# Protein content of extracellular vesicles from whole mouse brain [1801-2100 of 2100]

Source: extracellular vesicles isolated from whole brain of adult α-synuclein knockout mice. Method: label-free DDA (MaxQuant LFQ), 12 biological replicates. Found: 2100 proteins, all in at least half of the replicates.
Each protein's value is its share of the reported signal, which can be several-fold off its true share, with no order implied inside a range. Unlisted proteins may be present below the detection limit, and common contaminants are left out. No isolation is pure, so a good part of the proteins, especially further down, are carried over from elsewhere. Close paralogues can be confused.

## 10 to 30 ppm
symbol	protein	known location
Abcb8	Mitochondrial potassium channel ATP-binding subunit	mitochondrion
Acan	Aggrecan core protein	secreted and extracellular space
Acyp2	Acylphosphatase-2	
Add2	Beta-adducin	cytoplasm and cytoskeleton
Adgrb1	Adhesion G protein-coupled receptor B1	cell membrane and cell projection
Agps	Alkyldihydroxyacetonephosphate synthase, peroxisomal	peroxisome
Ap3s1	AP-3 complex subunit sigma-1	Golgi and cytoplasmic vesicle membrane
Arl15	ADP-ribosylation factor-like protein 15	
Armc6	Armadillo repeat-containing protein 6	
Atl1	Atlastin-1	endoplasmic reticulum and Golgi
Bcam	Basal cell adhesion molecule	cell membrane
Braf	Serine/threonine-protein kinase B-raf	nucleus and cytoplasm
Camkk2	Calcium/calmodulin-dependent protein kinase kinase 2	nucleus and cytoplasm
Cbx3	Chromobox protein homolog 3	nucleus
Ces1d	Carboxylesterase 1D	endoplasmic reticulum and cytoplasm
Chordc1	Cysteine and histidine-rich domain-containing protein 1	
Clic1	Chloride intracellular channel protein 1	nucleus and cytoplasm
Clip2	CAP-Gly domain-containing linker protein 2	cytoplasm and cytoskeleton
Cnpy4	Protein canopy homolog 4	secreted
Coasy	Bifunctional coenzyme A synthase	cytoplasm and mitochondrion
Copb1	Coatomer subunit beta	cytoplasm and Golgi
Cpm	Carboxypeptidase M	cell membrane
Cpne3	Copine-3	nucleus and cytoplasm
Creld2	Protein disulfide isomerase Creld2	endoplasmic reticulum
Crkl	Crk-like protein	
Ctnnd1	Catenin delta-1	cell junction and adherens junction
Cul4b	Cullin-4B	cytoplasm and nucleus
Cx3cl1	Fractalkine	cell membrane and secreted
Daam1	Disheveled-associated activator of morphogenesis 1	cytoplasm and cytoskeleton
Dbh	Dopamine beta-hydroxylase	cytoplasmic vesicle and secretory vesicle lumen
Efnb3	Ephrin-B3	membrane
Ehd4	EH domain-containing protein 4	early endosome membrane and recycling endosome membrane
Eif2s2	Eukaryotic translation initiation factor 2 subunit 2	cytoplasm and cytosol
Eif3b	Eukaryotic translation initiation factor 3 subunit B	cytoplasm and stress granule
Eif3e	Eukaryotic translation initiation factor 3 subunit E	cytoplasm and nucleus
Eif3j1/Eif3j2	Eukaryotic translation initiation factor 3 subunit J-A	cytoplasm
Eif3l	Eukaryotic translation initiation factor 3 subunit L	cytoplasm
Elfn1	Protein ELFN1	membrane and cell projection
Emc2	ER membrane protein complex subunit 2	endoplasmic reticulum
Erap1	Endoplasmic reticulum aminopeptidase 1	endoplasmic reticulum
Exoc1	Exocyst complex component 1	midbody and midbody ring
Exog	Nuclease EXOG, mitochondrial	mitochondrion
Farsa	Phenylalanine--tRNA ligase alpha subunit	cytoplasm
Fkbp3	Peptidyl-prolyl cis-trans isomerase FKBP3	nucleus
Flrt2	Leucine-rich repeat transmembrane protein FLRT2	cell membrane and endoplasmic reticulum
Gal3st3	Galactose-3-O-sulfotransferase 3	Golgi
Glipr2	Golgi-associated plant pathogenesis-related protein 1	Golgi
Golga7	Golgin subfamily A member 7	Golgi
Gorasp2	Golgi reassembly-stacking protein 2	Golgi and endoplasmic reticulum
Gpc5	Glypican-5	cell membrane and secreted
Gstm7/Gstm2	Glutathione S-transferase Mu 7	cytoplasm
Gsto1	Glutathione S-transferase omega-1	cytoplasm and cytosol
H2-D1	H-2 class I histocompatibility antigen, D-B alpha chain	membrane
Heph	Hephaestin	basolateral cell membrane
Hm13	Signal peptide peptidase	endoplasmic reticulum and membrane
Hnrnpa1	Heterogeneous nuclear ribonucleoprotein A1	nucleus and cytoplasm
Ide	Insulin-degrading enzyme	cytoplasm and cytosol
Itga6	Integrin alpha-6	cell membrane
Itih3	Inter-alpha-trypsin inhibitor heavy chain H3	secreted
Kifap3	Kinesin-associated protein 3	
Lmf1	Lipase maturation factor 1	endoplasmic reticulum
Lrfn1	Leucine-rich repeat and fibronectin type III domain-containing protein 1	membrane and synapse
Lypla1	Acyl-protein thioesterase 1	cytoplasm and cell membrane
Map2k6	Dual specificity mitogen-activated protein kinase kinase 6	nucleus and cytoplasm
Map4	Microtubule-associated protein 4	cytoplasm and cytoskeleton
Megf8	Multiple epidermal growth factor-like domains protein 8	membrane
Mmut	Methylmalonyl-CoA mutase, mitochondrial	mitochondrion and cytoplasm
Msra	Mitochondrial peptide methionine sulfoxide reductase	mitochondrion and cytoplasm
Mtap	S-methyl-5'-thioadenosine phosphorylase	cytoplasm and nucleus
Mtdh	Protein LYRIC	endoplasmic reticulum and nucleus
Mtfp1	Mitochondrial fission process protein 1	mitochondrion
Mttp	Microsomal triglyceride transfer protein large subunit	endoplasmic reticulum and Golgi
Nit2	Omega-amidase NIT2	cytoplasm
Nln	Neurolysin, mitochondrial	mitochondrion and cytoplasm
Nmral1	NmrA-like family domain-containing protein 1	cytoplasm and perinuclear region
Nras	GTPase NRas	cell membrane and Golgi
Pafah1b3	Platelet-activating factor acetylhydrolase IB subunit alpha1	cytoplasm
Pak2	Serine/threonine-protein kinase PAK 2	cytoplasm and nucleus
Pbxip1	Pre-B-cell leukemia transcription factor-interacting protein 1	cytoplasm and cytoskeleton
Pcbd1	Pterin-4-alpha-carbinolamine dehydratase	cytoplasm and nucleus
Pccb	Propionyl-CoA carboxylase beta chain, mitochondrial	mitochondrion
Pdcd10	Programmed cell death protein 10	cytoplasm and Golgi
Pgam5	Serine/threonine-protein phosphatase PGAM5, mitochondrial	mitochondrion
Pgrmc1	Membrane-associated progesterone receptor component 1	microsome membrane and endoplasmic reticulum
Phactr1	Phosphatase and actin regulator 1	cytoplasm and synapse
Pla2g7	Platelet-activating factor acetylhydrolase	secreted and extracellular space
Plch2	1-phosphatidylinositol 4,5-bisphosphate phosphodiesterase eta-2	cytoplasm and cell membrane
Plcxd3	PI-PLC X domain-containing protein 3	cytoplasm
Pm20d1	N-fatty-acyl-amino acid synthase/hydrolase PM20D1	secreted
Porcn	Protein-serine O-palmitoleoyltransferase porcupine	endoplasmic reticulum
Ppp1cc	Serine/threonine-protein phosphatase PP1-gamma catalytic subunit	cytoplasm and nucleus
Ppp2r5a	Serine/threonine-protein phosphatase 2A 56 kDa regulatory subunit alpha isoform	cytoplasm and nucleus
Prpsap1	Phosphoribosyl pyrophosphate synthase-associated protein 1	
Psme2	Proteasome activator complex subunit 2	
Pten	Phosphatidylinositol 3,4,5-trisphosphate 3-phosphatase and dual-specificity protein phosphatase PTEN	cytoplasm and nucleus
Ptprf	Receptor-type tyrosine-protein phosphatase F	membrane
Rabggtb	Geranylgeranyl transferase type-2 subunit beta	
Rbbp9	Serine hydrolase RBBP9	
Rnmt	mRNA cap guanine-N(7) methyltransferase	nucleus
Rpl10a	Large ribosomal subunit protein uL1	cytoplasm
Rpl11	Large ribosomal subunit protein uL5	nucleus and nucleolus
Rpl13	Large ribosomal subunit protein eL13	cytoplasm
Rpl3	Large ribosomal subunit protein uL3	nucleus and nucleolus
Rps15a	Small ribosomal subunit protein uS8	cytoplasm and nucleus
Rps4x	Small ribosomal subunit protein eS4	cytoplasm and nucleus
S100a16	Protein S100-A16	nucleus and nucleolus
Sae1	SUMO-activating enzyme subunit 1	nucleus
Scai	Protein SCAI	membrane and nucleus
Sdk2	Protein sidekick-2	cell membrane and synapse
Sec23a	Protein transport protein Sec23A	cytoplasmic vesicle and copii-coated vesicle membrane
Sema4b	Semaphorin-4B	membrane
Sh3bgrl2	SH3 domain-binding glutamic acid-rich-like protein 2	nucleus
Sik3	Serine/threonine-protein kinase SIK3	cytoplasm
Slc15a2	Solute carrier family 15 member 2	apical cell membrane and cytoplasmic vesicle
Slc18a2	Synaptic vesicular amine transporter	cytoplasmic vesicle and secretory vesicle
Slc25a23	Mitochondrial adenyl nucleotide antiporter SLC25A23	mitochondrion
Snd1	Staphylococcal nuclease domain-containing protein 1	cytoplasm and nucleus
Snx3	Sorting nexin-3	early endosome and cytoplasmic vesicle
Stxbp6	Syntaxin-binding protein 6	cytoplasm and membrane
Surf4	Surfeit locus protein 4	endoplasmic reticulum and Golgi
Svop	Synaptic vesicle 2-related protein	cytoplasmic vesicle and secretory vesicle
Syn3	Synapsin-3	cytoplasmic vesicle and secretory vesicle
Tbcd	Tubulin-specific chaperone D	cell junction and tight junction
Tesc	Calcineurin B homologous protein 3	nucleus and cytoplasm
Tjp2	Tight junction protein 2	cell junction and adherens junction
Tlcd1	TLC domain-containing protein 1	cell membrane
Tmem178b	Transmembrane protein 178B	
Tmem62	Transmembrane protein 62	membrane
Tmem9b	Transmembrane protein 9B	lysosome and early endosome membrane
Tomm40l	Mitochondrial import receptor subunit TOM40B	mitochondrion
Ttyh2	Protein tweety homolog 2	cell membrane
Vamp7	Vesicle-associated membrane protein 7	cytoplasmic vesicle and secretory vesicle membrane
Vbp1	Prefoldin subunit 3	cytoplasm and nucleus
Vps45	Vacuolar protein sorting-associated protein 45	Golgi and endosome membrane
Vwa5a	von Willebrand factor A domain-containing protein 5A	
Wdr54	WD repeat-containing protein 54	vesicle and cytoplasm
Wdr77	Methylosome protein WDR77	nucleus and cytoplasm

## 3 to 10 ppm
gene	name	known location
Abce1	ATP-binding cassette sub-family E member 1	cytoplasm and mitochondrion
Acss2	Acetyl-coenzyme A synthetase, cytoplasmic	cytoplasm and cytosol
Adam9	Disintegrin and metalloproteinase domain-containing protein 9	cell membrane
Add3	Gamma-adducin	cytoplasm and cytoskeleton
Ak2	Adenylate kinase 2, mitochondrial	mitochondrion
Akr1c6/Akr1c18/Akr1c21	Estradiol 17 beta-dehydrogenase 5	
Aldh4a1	Delta-1-pyrroline-5-carboxylate dehydrogenase, mitochondrial	mitochondrion
Apeh	Acylamino-acid-releasing enzyme	cytoplasm
Apoo	MICOS complex subunit Mic26	mitochondrion and endoplasmic reticulum
Arfip2	Arfaptin-2	Golgi
Arg1	Arginase-1	cytoplasm and cytoplasmic granule
Arl1	ADP-ribosylation factor-like protein 1	Golgi and membrane
Arl2	ADP-ribosylation factor-like protein 2	mitochondrion and cytoplasm
Arsa	Arylsulfatase A	endoplasmic reticulum and lysosome
Arsb	Arylsulfatase B	lysosome and cell surface
Atg3	Ubiquitin-like-conjugating enzyme ATG3	cytoplasm
Avl9	Late secretory pathway protein AVL9 homolog	recycling endosome and membrane
B3galt6	Beta-1,3-galactosyltransferase 6	Golgi
B4galnt1	Beta-1,4 N-acetylgalactosaminyltransferase 1	Golgi
C2cd5	C2 domain-containing protein 5	cytoplasmic vesicle membrane and cytoplasm
Camkk1	Calcium/calmodulin-dependent protein kinase kinase 1	cytoplasm and nucleus
Caskin1	Caskin-1	cytoplasm
Cbs	Cystathionine beta-synthase	cytoplasm and nucleus
Cdh4	Cadherin-4	cell membrane
Cgref1	Cell growth regulator with EF hand domain protein 1	secreted
Cmip	C-Maf-inducing protein	nucleus and cytoplasm
Cnnm1	Metal transporter CNNM1	cell membrane
Cntnap5a/Cntnap5b	Contactin-associated protein like 5-1	membrane
Comt	Catechol O-methyltransferase	cytoplasm and cell membrane
Copa	Coatomer subunit alpha	cytoplasm and Golgi
Coq9	Ubiquinone biosynthesis protein COQ9, mitochondrial	mitochondrion
Coro7	Coronin-7	Golgi and cytoplasmic vesicle
Cpne7	Copine-7	cytoplasm and nucleus
Creg2	Protein CREG2	secreted
Ctss	Cathepsin S	lysosome and secreted
Cxadr	Coxsackievirus and adenovirus receptor homolog	cell membrane and basolateral cell membrane
Cyb5b	Cytochrome b5 type B	mitochondrion
Cyb5d2	Neuferricin	secreted
Dclk2	Serine/threonine-protein kinase DCLK2	cytoplasm and cytoskeleton
Ddx5/Ddx17	Probable ATP-dependent RNA helicase DDX5	nucleus and nucleolus
Denr	Density-regulated protein	cytoplasm
Dhrs4	Dehydrogenase/reductase SDR family member 4	peroxisome
Dip2a	Disco-interacting protein 2 homolog A	cell membrane and mitochondrion
Eci2	Enoyl-CoA delta isomerase 2	mitochondrion and peroxisome
Egfr	Epidermal growth factor receptor	cell membrane and endoplasmic reticulum
Eif3f	Eukaryotic translation initiation factor 3 subunit F	cytoplasm
Eif3i	Eukaryotic translation initiation factor 3 subunit I	cytoplasm
Exoc3	Exocyst complex component 3	cytoplasm and perinuclear region
Exoc7	Exocyst complex component 7	cytoplasm and cytosol
Fbxo22	F-box only protein 22	cytoplasm and myofibril
Fbxo6	F-box only protein 6	cytoplasm
Gabrg1	Gamma-aminobutyric acid receptor subunit gamma-1	postsynaptic cell membrane and cell membrane
Galnt17	Polypeptide N-acetylgalactosaminyltransferase 17	Golgi
Gcsh	Glycine cleavage system H protein, mitochondrial	mitochondrion
Gnpat	Dihydroxyacetone phosphate acyltransferase	peroxisome
Gnpda2	Glucosamine-6-phosphate deaminase 2	cytoplasm
Gpt	Alanine aminotransferase 1	cytoplasm
Grcc10	Protein C10	cytoplasm
Gripap1	GRIP1-associated protein 1	early endosome membrane and recycling endosome membrane
Hadh	Hydroxyacyl-coenzyme A dehydrogenase, mitochondrial	mitochondrion and nucleus
Hadhb	Trifunctional enzyme subunit beta, mitochondrial	mitochondrion and endoplasmic reticulum
Hdac11	Histone deacetylase 11	nucleus
Hint3	Adenosine 5'-monophosphoramidase HINT3	cytoplasm and nucleus
Hpx	Hemopexin	secreted
Huwe1	E3 ubiquitin-protein ligase HUWE1	cytoplasm and nucleus
Igf1r	Insulin-like growth factor 1 receptor	cell membrane
Ighg2c	Ig gamma-2A chain C region secreted form	secreted
Il6st	Interleukin-6 receptor subunit beta	cell membrane
Isoc1	Isochorismatase domain-containing protein 1	
Kars1	Lysine--tRNA ligase	cytoplasm and cytosol
Lrfn2	Leucine-rich repeat and fibronectin type-III domain-containing protein 2	membrane and synapse
Luzp2	Leucine zipper protein 2	secreted
Lztfl1	Leucine zipper transcription factor-like protein 1	cytoplasm
Macrod1	ADP-ribose glycohydrolase MACROD1	nucleus
Map2k2	Dual specificity mitogen-activated protein kinase kinase 2	cytoplasm and membrane
Marcksl1	MARCKS-related protein	cytoplasm and cytoskeleton
Mars1	Methionine--tRNA ligase, cytoplasmic	cytoplasm and cytosol
Mest	Mesoderm-specific transcript protein	endoplasmic reticulum
Mfsd6	Major facilitator superfamily domain-containing protein 6	membrane
Mpp1	55 kDa erythrocyte membrane protein	cell membrane and cell projection
Mpst	3-mercaptopyruvate sulfurtransferase	cytoplasm and mitochondrion
Mtmr1	Phosphatidylinositol-3-phosphate phosphatase MTMR1	cell membrane and cytoplasm
Mtnd5	NADH-ubiquinone oxidoreductase chain 5	mitochondrion
Nans	N-acetylneuraminate-9-phosphate synthase	cytoplasm
Nckipsd	NCK-interacting protein with SH3 domain	nucleus
Ndufv2	NADH dehydrogenase [ubiquinone] flavoprotein 2, mitochondrial	mitochondrion
Neto2	Neuropilin and tolloid-like protein 2	cell membrane
Nherf2	Na(+)/H(+) exchange regulatory cofactor NHE-RF2	endomembrane system and nucleus
Nrp2	Neuropilin-2	membrane
Nt5dc3	5'-nucleotidase domain-containing protein 3	
Ntng1	Netrin-G1	cell membrane
Oplah	5-oxoprolinase	cytoplasm and cytosol
Oscp1	Protein OSCP1	basal cell membrane
Oxsr1	Serine/threonine-protein kinase OSR1	cytoplasm
P4htm	Transmembrane prolyl 4-hydroxylase	endoplasmic reticulum
Paqr4	Progestin and adipoQ receptor family member 4	Golgi
Pcdh17	Protocadherin 17	
Pcdh19	Protocadherin-19	cell membrane
Pcsk1	Neuroendocrine convertase 1	cytoplasmic vesicle and secretory vesicle
Pkp4	Plakophilin-4	cell junction and desmosome
Plcl1	Inactive phospholipase C-like protein 1	cytoplasm
Pmm2	Phosphomannomutase 2	cytoplasm
Pofut1	GDP-fucose protein O-fucosyltransferase 1	endoplasmic reticulum
Prmt5	Protein arginine N-methyltransferase 5	cytoplasm and nucleus
Psmc3	26S proteasome regulatory subunit 6A	cytoplasm and nucleus
Ptdss1	Phosphatidylserine synthase 1	endoplasmic reticulum
Ptgs1	Prostaglandin G/H synthase 1	microsome membrane and endoplasmic reticulum
Ptprg	Receptor-type tyrosine-protein phosphatase gamma	membrane
Ptprr	Receptor-type tyrosine-protein phosphatase R	cell membrane and cytoplasm
Rab4a	Ras-related protein Rab-4A	membrane and cytoplasm
Rab9b	Ras-related protein Rab-9B	cell membrane and cytoplasmic vesicle
Rabgap1	Rab GTPase-activating protein 1	cytoplasm and cytosol
Rangap1	Ran GTPase-activating protein 1	cytoplasm and nucleus
Rap2c	Ras-related protein Rap-2c	cytoplasm and recycling endosome membrane
Rmdn1	Regulator of microtubule dynamics protein 1	cytoplasm and cytoskeleton
RO60	RNA-binding protein Ro60	cytoplasm
Rpl27a	Large ribosomal subunit protein uL15	cytoplasm
Rpl30	Large ribosomal subunit protein eL30	cytoplasm
Rpl7	Large ribosomal subunit protein uL30	cytoplasm
Rplp0	Large ribosomal subunit protein uL10	nucleus and cytoplasm
Rps13	Small ribosomal subunit protein uS15	cytoplasm and nucleus
Rps25	Small ribosomal subunit protein eS25	cytoplasm
RtcA	RNA 3'-terminal phosphate cyclase	nucleus and nucleoplasm
Ruvbl1	RuvB-like 1	nucleus and nucleoplasm
Ruvbl2	RuvB-like 2	nucleus and nucleoplasm
Sec24c	SEC24 homolog C, COPII coat complex component	
Sema4f	Semaphorin-4F	cell membrane and postsynaptic density
Sh3gl1	Endophilin-A2	cytoplasm and early endosome membrane
Sil1	Nucleotide exchange factor SIL1	endoplasmic reticulum
Slc7a14	Solute carrier family 7 member 14	lysosome
Slk	STE20-like serine/threonine-protein kinase	cytoplasm
Snx4	Sorting nexin-4	early endosome and early endosome membrane
Spock3/Spock1	Testican-3	secreted and extracellular space
Srgap2	SLIT-ROBO Rho GTPase-activating protein 2	cell membrane and cell projection
St3gal5	Lactosylceramide alpha-2,3-sialyltransferase	Golgi
Stam	Signal transducing adapter molecule 1	cytoplasm and early endosome membrane
Stk24	Serine/threonine-protein kinase 24	cytoplasm and nucleus
Stom	Stomatin	cell membrane and cytoplasm
Stx6	Syntaxin-6	Golgi and recycling endosome membrane
Them4	Acyl-coenzyme A thioesterase THEM4	cell membrane and cell projection
Thumpd1	THUMP domain-containing protein 1	
Timp2	Metalloproteinase inhibitor 2	secreted
Tjp1	Tight junction protein 1	cell membrane and cell junction
Tmem167a	Protein kish-A	Golgi
Tmem259	Membralin	endoplasmic reticulum
Tmem63c	Osmosensitive cation channel TMEM63C	endoplasmic reticulum and cell membrane
Tomm70	Mitochondrial import receptor subunit TOM70	mitochondrion
Tyro3	Tyrosine-protein kinase receptor TYRO3	cell membrane
Uap1l1/Uap1	UDP-N-acetylhexosamine pyrophosphorylase-like protein 1	
Ube2z	Ubiquitin-conjugating enzyme E2 Z	cytoplasm and nucleus
Ubl3	Ubiquitin-like protein 3	cell membrane
Ubr4	E3 ubiquitin-protein ligase UBR4	cytoplasm and cytoskeleton
Uchl5	Ubiquitin carboxyl-terminal hydrolase isozyme L5	cytoplasm and nucleus
Usp46/Usp12	Ubiquitin carboxyl-terminal hydrolase 46	cytoplasm
Wasl	Actin nucleation-promoting factor WASL	cytoplasm and cytoskeleton
Wdr47	WD repeat-containing protein 47	cytoplasm and cytoskeleton
Xkr4	XK-related protein 4	cell membrane

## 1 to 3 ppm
symbol	protein	known location
Acad9	Complex I assembly factor ACAD9, mitochondrial	mitochondrion
Acy1	Aminoacylase-1	cytoplasm
Ctps1	CTP synthase 1	cytoplasm and cytosol
Igsf9b	Protein turtle homolog B	cell membrane and postsynaptic cell membrane
Itch/Wwp1/Wwp2	E3 ubiquitin-protein ligase Itchy	cell membrane and cytoplasm
Nedd4l	E3 ubiquitin-protein ligase NEDD4-like	cytoplasm and Golgi